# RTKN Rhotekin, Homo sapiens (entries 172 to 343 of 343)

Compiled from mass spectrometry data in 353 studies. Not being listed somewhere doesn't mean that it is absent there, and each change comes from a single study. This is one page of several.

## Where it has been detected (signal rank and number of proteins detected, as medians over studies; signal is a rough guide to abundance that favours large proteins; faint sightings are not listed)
• sperm — rank 3900 of 6800 (2 studies, 3000 to 4700)
• pancreas — rank 3700 of 6200 (1 study)
• CA1 region of hippocampus — rank 3400 of 5300 (1 study)
• A549 cells — rank 4600 of 9400 (2 studies, 2800 to 6400)
• SW1990 cells — rank 4000 of 7000 (1 study)
• pancreatic cancer cells — rank 3800 of 6300 (1 study)
• N/TERT-1 keratinocytes — rank 4000 of 6900 (1 study)
• TT cells — rank 4300 of 8100 (1 study)
• ovarian tumor — rank 4100 of 7300 (3 studies, 3400 to 4400)
• lentoid bodies — rank 4600 of 8700 (1 study)
• iPSC-derived myoblasts — rank 3700 of 5700 (1 study)
• KM12C cells — rank 4100 of 6800 (1 study)
• blastocyst — rank 3800 of 5800 (1 study)
• HCCLM3 cells — rank 3800 of 5800 (1 study)
• HAP1 cells — rank 4400 of 7600 (1 study)
• cultured cancer cells — rank 4700 of 8300 (1 study)
• SK-MEL-28 cells — rank 5400 of 11000 (1 study)
• WM239A cells — rank 4400 of 7200 (1 study)
• liver metastasis — rank 4400 of 7000 (1 study)
• HEK293T cells — rank 4600 of 7300 (15 studies, middle half 3700 to 4900)
• choroid plexus organoids — rank 4300 of 6300 (1 study)
• U2OS cells — rank 5100 of 8700 (3 studies, 4800 to 6900)
• DAOY cells — rank 4600 of 7000 (1 study)
• Flp-In T-REx 293 cells — rank 5000 of 8300 (1 study)
• SKOV3-IP1 cells — rank 4400 of 6300 (1 study)
• QBI-293 cells — rank 4600 of 7000 (1 study)
• GSC456 glioblastoma stem cells — rank 4600 of 7000 (1 study)
• iPSC-derived cardiac cells — rank 4600 of 6800 (1 study)
• melanoma — rank 4800 of 7400 (2 studies)
• iPSC-derived retinal pigment epithelium — rank 4900 of 7600 (1 study)
• HUVEC — rank 5200 of 8500 (1 study)
• K029A cells — rank 4600 of 6600 (1 study)
• cerebral organoids — rank 5000 of 7800 (1 study)
• SEM cells — rank 5200 of 8100 (1 study)
• iPSC-derived astrocytes (Homo sapiens with JC polyomavirus) — rank 5000 of 7600 (1 study)
• IMR-90 cells — rank 5400 of 8500 (1 study)
• colon organoids — rank 5000 of 7500 (1 study)
• hTERT RPE-1 cells — rank 5000 of 7100 (1 study)
• MCF7 and T47D cells — rank 5100 of 7400 (1 study)
• SH-SY5Y cells — rank 5700 of 9000 (6 studies, 3200 to 6400)
• SK-MEL-2 cells — rank 5500 of 8000 (1 study)
• MEL202 R625G-DEG cells — rank 5500 of 7900 (1 study)
• MIA PaCa-2 cells — rank 5900 of 8600 (1 study)

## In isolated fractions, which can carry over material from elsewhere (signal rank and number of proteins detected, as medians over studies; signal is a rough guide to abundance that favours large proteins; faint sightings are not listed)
• HBEC34-KT cells, culture medium — rank 190 of 1400 (1 study)
• brain white matter, myelin — rank 600 of 4600 (1 study)
• naive pluripotent stem cells, chromatin — rank 1400 of 5600 (1 study)
• angular gyrus, sarkosyl-insoluble fraction — rank 2300 of 7500 (1 study)

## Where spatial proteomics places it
• nucleus — Flp-In 293 cells, CFBE41o- cells

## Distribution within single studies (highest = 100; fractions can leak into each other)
• kidney cancer cell lines 100, biliary tract cancer cell lines 78, soft tissue cancer cell lines 67, stomach cancer cell lines 65, down to haematopoietic and lymphoid cancer cell lines 23
• SK-BR-3 cells 100, LCC2 cells 79, HCC1187 cells 76, HCC1569 cells 76, down to BT-549 cells 31
• SUM149PT cells 100, HCC1143 cells 75, T47D cells 56, HCC1419 cells 54, down to MCF7 cells 26
• HCC2157 cells 100, HCC1599 cells 78, MDA-MB-468 cells 50, SUM185PE cells 46, down to BT-549 cells 19
• induced pluripotent stem cells 100, embryoid bodies 56, foreskin fibroblasts 15
• embryonic stem cells 100, embryoid bodies 67, foreskin fibroblasts 47
• embryonic stem cells 100, embryoid bodies 97, foreskin fibroblasts 47
• COG-LL-355h cells 100, MOLT-14 cells 84, REH cells 84, COG-LL-402h cells 84, down to A3 cells 21
• KYSE-270 cells 100, SU.86.86 cells 45, COR-L24 cells 40, TT cells 34
• CAL-33 cells 100, HEK293T cells 39, Jurkat cells 23, SK-N-AS cells 19
• HCT116 cells 100, HEK293T cells 38, RPE1 cells 17, U2OS cells 15
• Hep3B cells 100, SNU-182 cells 73, HLE cells 64, HLF cells 56, down to PH5CH hepatocytes 1
• NCI-H2030 cells 100, A431 cells 55, SK-MEL-2 cells 16, NCI-H1975 cells 13, down to BLM cells 4
• Panc 10.05 cells 100, AsPC-1 cells 94, PANC-1 cells 71, SW1990 cells 58, down to MIA PaCa-2 cells 2
• MCF7 cells 100, RKO cells 53, HepG2 cells 29, HEK293 cells 23, down to Jurkat cells 1
• Hep3B cells 100, SNU-182 cells 73, HLE cells 64, HLF cells 56, down to PH5CH cells 1

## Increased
• human Caco-2 cells | TNFa-mix vs untreated | 1.7× (n=6)
• human CHLA-25 Ewing sarcoma cells with doxycycline-inducible EWSR1-ERG shRNA | doxycycline-induced EWSR1-ERG knockdown vs untreated | 2.2× (n=3)
• human EW-1 Ewing sarcoma cells with doxycycline-inducible EWSR1-FLI1 shRNA | doxycycline-induced EWSR1-FLI1 knockdown vs untreated | 2.1× (n=3)
• human HCCLM3 hepatocellular carcinoma cells | TGFB1 (10 ng/mL, 48 h) vs untreated | 1.8× (n=3)
• human Huh7 hepatoma cells | MERS-CoV infection (24 h) vs mock | 1.4× (n=3)
• human Huh7 hepatoma cells | SARS-CoV infection (48 h) vs mock | 1.3× (n=3)
• human induced pluripotent stem cells 201B7 vs human dermal fibroblasts HDF1388 in culture | iPSC 201B7 vs parental dermal fibroblasts | quantified only in iPSC (n=3)
• human iPSC-derived cardiomyocytes | day 60 vs day 5 of maturation, cTnC D65A mutant | 2× (n=3)
• human induced pluripotent stem cells differentiated into keratinocytes in culture | day 17 of differentiation vs day 0 | 2.6× (n=5)
• human Ff-I01 iPSCs differentiated into hepatocyte-like cells in 2D culture | day 4 of differentiation vs day 0 iPSCs | 1.9× (n=2)
• human Ff-I01 iPSCs differentiated into hepatocyte-like cells in 2D culture | day 7 of differentiation vs day 0 iPSCs | 1.7× (n=3)
• human K029A melanoma cells | chronic BRAF-inhibitor resistant vs parental, both DMSO-treated | 1.5× (n=3)
• human MCF-7 breast cancer cells FACS-sorted from 3D spheroids | co-culture with neural progenitor cells vs spheroids alone | 1.5× (n=4)
• human SKOV3-IP1 ovarian cancer cells | 500 nM decitabine vs untreated | 2× (n=3)

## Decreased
• BRAF-inhibitor-resistant human A375R melanoma cells selected with PLX4032 vs human A375 melanoma cells | BRAF-inhibitor-resistant A375R vs parental A375, both DMSO-treated | quantified only in A375 DMSO (n=4)
• 10-week cortical organoids differentiated from human induced pluripotent stem cells vs human induced pluripotent stem cells (UCLiOO017-A-1 line) | cortical organoids (IDMA medium) vs undifferentiated iPSCs | quantified only in iPSC (n=3)
• cultured human cells | FBL knockdown vs scrambled control, 48 h | 1.5× (n=3)
• cultured human cells | FBL knockdown vs scrambled control, 96 h | 1.5× (n=3)
• embryoid bodies differentiated from human hi12 iPSCs vs human hi12 induced pluripotent stem cells | embryoid bodies vs iPSCs | 1.8× (n=3)
• embryoid bodies differentiated from human H9 embryonic stem cells vs human H9 embryonic stem cells | embryoid body differentiation vs undifferentiated stem cells | 1.5× (n=3)
• human HEK293 cells | ATP5F1B knockout vs wild type | 1.8× (n=3)
• human HMC3 microglial cells | narciclasine (24 h) vs DMSO | 1.9× (n=3)
• human hiPSC-derived Ngn2-induced neurons vs human hiPSCs | Ngn2-induced neurons (18 days) vs hiPSCs | 6.3× (n=2)
• H9 human embryonic stem cells differentiating into induced neurons by NGN2 induction | day 1 vs day 0 of neuronal differentiation | 1.6× (n=2)
• H9 human embryonic stem cells differentiating into induced neurons by NGN2 induction | day 2 vs day 0 of neuronal differentiation | 2× (n=2)
• H9 human embryonic stem cells differentiating into induced neurons by NGN2 induction | day 4 vs day 0 of neuronal differentiation | 2.6× (n=2)
• H9 human embryonic stem cells differentiating into induced neurons by NGN2 induction | day 6 vs day 0 of neuronal differentiation | 3.7× (n=2); this study has 3 more such comparisons
• human iPSC-derived cells carrying doxycycline-inducible NGN2, cultured feeder-free | day 7 of neuronal induction vs undifferentiated iPSCs | 3× (n=3)
• human iPSC-derived cells carrying doxycycline-inducible NGN2, cultured feeder-free | day 14 of neuronal induction vs undifferentiated iPSCs | 3× (n=3)
• small extracellular vesicles from the supernatant of human iPSC-derived astrocytes | JC polyomavirus infection (day 21) vs mock infection | 1.5× (n=4)
• human KOLF2.1J iPSCs differentiated into neurons in culture | day 3 of neuronal differentiation vs undifferentiated iPSCs | 2.2× (n=5)
• human KOLF2.1J iPSCs differentiated into neurons in culture | day 7 of neuronal differentiation vs undifferentiated iPSCs | 3× (n=5)
• human KOLF2.1J iPSCs differentiated into neurons in culture | day 10 of neuronal differentiation vs undifferentiated iPSCs | 3.4× (n=5)
• human KOLF2.1J iPSCs differentiated into neurons in culture | day 14 of neuronal differentiation vs undifferentiated iPSCs | 3.8× (n=5)
• human KOLF2.1J iPSCs differentiated into neurons in culture | day 21 of neuronal differentiation vs undifferentiated iPSCs | 4.6× (n=5)
• human NGN3-inducible iPSC-derived neurons (NGN3m line) differentiated in culture | day 5 vs day 3 of doxycycline-induced NGN3 differentiation | quantified only in Day 3 (n=3)
• human iPSC-derived (KOLF2.1J) neurons differentiated for 21 days | H1N1 (MOI 5, 5 days) vs mock infection | 2.1× (n=3)
• human Ff-I01 iPSCs differentiated into hepatocyte-like cells in 2D culture | day 17 of differentiation vs day 0 iPSCs | 1.8× (n=2)
• human jejunal enteroids derived from adult stem cells | basal-out suspension culture vs Matrigel culture, both in differentiation medium for 6 days | 1.8× (n=4)
• human jejunal enteroids derived from adult stem cells | apical-out suspension culture vs Matrigel culture, both in differentiation medium for 6 days | 2× (n=4)
• early-stage non-small cell lung cancer tumours | large cell neuroendocrine carcinoma vs adenocarcinoma | 1.3× (n=10)
• human MCF7 breast cancer cells | long-term estrogen-deprived (LTED) vs parental, both serum-starved and unstimulated | 2× (n=3)
• human MCF7 breast cancer cells | long-term estrogen-deprived (LTED) cells in their own estrogen-free medium vs parental cells in normal medium | 2.3× (n=3)
• human MCF7 breast cancer cells | long-term estrogen deprivation vs parental regular medium | 2.2× (n=3)
• human MDA-MB-231 breast cancer cells | palbociclib (7 days) vs DMSO, in serum-containing medium | 1.6× (n=2)
• human MDA-MB-231 breast cancer cells | palbociclib (7 days) vs DMSO, serum-free medium for the last 24 h | 1.5× (n=3)
• human UM-Chor1 chordoma cells expressing Cas9 | TBXT-inhibiting DARPin D4 vs control DARPin E3_5, both with non-targeting sgRNA | 1.8× (n=3)
• laser-microdissected formalin-fixed post-mortem human brain tissue | MS chronic inactive lesion vs control white matter | quantified only in control white matter (n=3)

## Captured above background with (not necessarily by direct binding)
• anti-GFP pull-downs from human HEK293 cells | GFP-NRBP1 pull-down vs wild-type cells (no GFP), untreated | 2.5× (n=5, technical repeats)
• anti-GFP pull-downs from human HEK293 cells | GFP-NRBP1 pull-down vs wild-type cells (no GFP), both treated with 0.5 M sorbitol for 30 min | 3.1× (n=5, technical repeats)
• Af1521 macrodomain pull-downs from human HEK293T cells expressing YFP-PARP14 vs empty control-bead pull-downs from human HEK293T cells expressing YFP-PARP14 | Af1521 beads vs empty beads, with wild-type PARP14 expressed | quantified only in WT Af1521 (n=5, technical repeats)
• streptavidin pull-downs of biotinylated proteins from human HEK293 T-REx cells expressing miniTurboID-V5 | PRICKLE2 miniTurboID vs miniTurboID alone | 3.2× (n=5)
• streptavidin pull-downs from human embryonic stem cell-derived ventricular cardiomyocytes | ZNF436-TurboID pull-down vs GFP control pull-down, both with biotin | quantified only in ZNF436 bait (n=2)

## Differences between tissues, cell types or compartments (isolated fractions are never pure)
• Homo sapiens | cancer-associated fibroblasts vs cancer cell lines | 5.6× lower (n=3)
• cortical brain tissue of healthy adult humans | isolated cerebral vessels vs bulk cortical tissue | 11× lower (n=4)
• conditioned medium of human DiFi colorectal cancer cells grown in a 3D hollow-fiber bioreactor | heavy EVs vs small EVs | quantified only in Small EVs (n=4)
• conditioned medium of human DiFi colorectal cancer cells grown in a 3D hollow-fiber bioreactor | non-vesicular fraction vs small EVs | quantified only in Small EVs (n=4)
• laser-microdissected epithelial cells from human fallopian tube lesions and high-grade serous carcinoma | FOXJ1-positive vs FOXJ1-negative epithelium | 1.9× lower (n=25)
• Homo sapiens | fibroblasts vs iPSCs | 5.9× lower (n=3)
• Homo sapiens | foreskin fibroblasts vs H9 embryonic stem cells | 2.1× lower (n=3)
• Homo sapiens | foreskin fibroblasts vs HS980 embryonic stem cells | 2.1× lower (n=3)
• Homo sapiens HEK293F cells | nuclear fraction vs cytoplasmic fraction | 1.6× lower (n=4)
• Homo sapiens | HepG2 cells vs PH5CH hepatocytes | 340× higher (n=3)
• Homo sapiens | HLE cells vs PH5CH hepatocytes | 420× higher (n=3)
• Homo sapiens | ductal organoids vs exocrine tissue | quantified only in Ductal organoids (n=2)

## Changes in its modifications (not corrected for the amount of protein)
• S106 phosphorylation (Q9BST9): human 5637 bladder cancer cells | hypoxia and glucose deprivation vs normoxia and glucose-replete | quantified only in 5637 normoxia (n=3)
• S106 phosphorylation (Q9BST9): human NCI-H358 lung cancer cells | MRTX1257 (24 h) vs DMSO | 2.5× lower (n=4)
• S106 phosphorylation (Q9BST9): human HaCaT cells | 10% serum (10 min) vs untreated | 1.9× higher (n=4)
• S106 phosphorylation (Q9BST9): human MCF7 breast cancer cells | long-term estrogen-deprived (LTED) vs parental, both serum-starved and unstimulated | 3.9× lower (n=3)
• S106 phosphorylation (Q9BST9): human SW837 colorectal cancer cells | MRTX1257 (24 h) vs DMSO | 1.7× lower (n=4)
• S115 phosphorylation (Q9BST9): human DLD-1 cells | 10% serum (10 min) vs untreated | 4.3× lower (n=4)
• S218 phosphorylation (Q9BST9): human OVCAR5 ovarian cancer cells | cisplatin for 24 h vs untreated, V5 control cells | 2.9× higher (n=4)
• S218 phosphorylation (Q9BST9): human OVCAR5 ovarian cancer cells | cisplatin for 24 h vs untreated, V5-CT45 cells | 2.6× higher (n=4)
• S219 phosphorylation (Q9BST9): human OVCAR5 ovarian cancer cells | cisplatin for 24 h vs untreated, V5 control cells | 3.4× higher (n=4)
• S220 phosphorylation (Q9BST9): human RPE-1 retinal pigment epithelial cells | DYRK1A(WT)-SFB overexpression vs parental | 1.4× lower (n=4)
• S232 phosphorylation (Q9BST9): human DLD-1 cells | 10% serum (10 min) vs untreated | 1.8× higher (n=4)
• S232 phosphorylation (Q9BST9): human HaCaT cells | 10% serum (10 min) vs untreated | 4.2× higher (n=4)
• S232 phosphorylation (Q9BST9): human MIA PaCa-2 cells | 10% serum (10 min) vs untreated | 4.9× higher (n=4)
• S232 phosphorylation (Q9BST9): human OE19 oesophageal adenocarcinoma cells | lapatinib (24 h) vs DMSO | 2.1× lower (n=3)
• S232 phosphorylation (Q9BST9): human OVCAR5 ovarian cancer cells | cisplatin for 24 h vs untreated, V5-CT45 cells | quantified only in CT45 untreated (n=4)
• S239 phosphorylation (Q9BST9): human PANC-1 pancreatic carcinoma cells | vvDD-IL2 vaccinia virus infection vs mock | 1.5× higher (n=4)
• S242 phosphorylation (Q9BST9): human HCT116 cells | Salmonella infection (2 h) vs uninfected | 2.1× lower (n=3)
• S242 phosphorylation (Q9BST9): human SW-480 colorectal adenocarcinoma cells | LB-100 (4 µM, 12 h) vs untreated | 1.8× higher (n=4)
• S30 phosphorylation (Q9BST9): human DLD-1 cells | 10% serum (10 min) vs untreated | 1.9× higher (n=4)
• S30 phosphorylation (Q9BST9): human HaCaT cells | 10% serum (10 min) vs untreated | 1.7× higher (n=4)
• S30 phosphorylation (Q9BST9): human HCT116 cells | Salmonella infection (30 min) vs uninfected | 4.3× higher (n=3)
• S30 phosphorylation (Q9BST9): human HCT116 cells | Salmonella infection (2 h) vs uninfected | 1.8× higher (n=3)
• S30 phosphorylation (Q9BST9): human HCT116 cells | Salmonella infection for 2 h vs 30 min | 2.8× lower (n=3)
• S30 phosphorylation (Q9BST9): human HepG2 cells | 10% serum (10 min) vs untreated | 2× higher (n=4)
• S30 phosphorylation (Q9BST9): human MCF7 breast cancer cells | tamoxifen-resistant (TAMR) vs parental, both serum-starved and unstimulated | 4.7× higher (n=3)
• S520 phosphorylation (Q9BST9): human cardiac myocytes (HCM) in culture | 10% serum (10 min) vs untreated | 1.9× higher (n=4)
• S520 phosphorylation (Q9BST9): human HaCaT cells | 10% serum (10 min) vs untreated | 1.7× higher (n=4)
• S520 phosphorylation (Q9BST9): human HepG2 cells | 10% serum (10 min) vs untreated | 3.3× higher (n=4)
• S520 phosphorylation (Q9BST9): human ML-1 cells | 10% serum (10 min) vs untreated | 2.3× higher (n=4)
• S520 phosphorylation (Q9BST9): differentiated human SGBS adipocytes at day 12 | 2 µM rosiglitazone vs solvent control | 5.9× lower (n=4)
• S520 phosphorylation (Q9BST9): human SW837 colorectal cancer cells | MRTX1257 (24 h) vs DMSO | 1.3× lower (n=4)
• S520 and/or S529 phosphorylation (Q9BST9): human HEK293 cells | 14H SGK inhibitor vs DMSO, both with IGF1 | 1.4× lower (n=3)
• S529 phosphorylation (Q9BST9): human NCI-H358 lung cancer cells | MRTX1257 (24 h) vs DMSO | 1.5× higher (n=4)
• S529 phosphorylation (Q9BST9): human HepG2 cells | 10% serum (10 min) vs untreated | 5.1× higher (n=4)
• S543 phosphorylation (Q9BST9): human DLD-1 cells | 10% serum (10 min) vs untreated | 2.1× lower (n=4)
• S543 phosphorylation (Q9BST9): human HaCaT cells | 10% serum (10 min) vs untreated | 4.9× lower (n=4)
• S543 phosphorylation (Q9BST9): human HCT116 cells | Salmonella infection (30 min) vs uninfected | 2.7× lower (n=3)
• S543 phosphorylation (Q9BST9): human MCF7 breast cancer cells | long-term estrogen-deprived (LTED) vs parental, both serum-starved and unstimulated | 13× lower (n=3)
• S543 phosphorylation (Q9BST9): human MCF7 breast cancer cells | tamoxifen-resistant (TAMR) vs parental, both serum-starved and unstimulated | 3.8× lower (n=3)
• S543 phosphorylation (Q9BST9): human MCF7 breast cancer cells | long-term estrogen-deprived (LTED) cells in their own estrogen-free medium vs parental cells in normal medium | 6.9× lower (n=3)
• S543 phosphorylation (Q9BST9): human ML-1 cells | 10% serum (10 min) vs untreated | 6.1× lower (n=4)
• S561 phosphorylation (Q9BST9): human SW-480 colorectal adenocarcinoma cells | LB-100 (4 µM, 12 h) vs untreated | 2.5× higher (n=4)
• Y450 phosphorylation (Q9BST9): human ML-1 cells | 10% serum (10 min) vs untreated | 2.2× lower (n=4)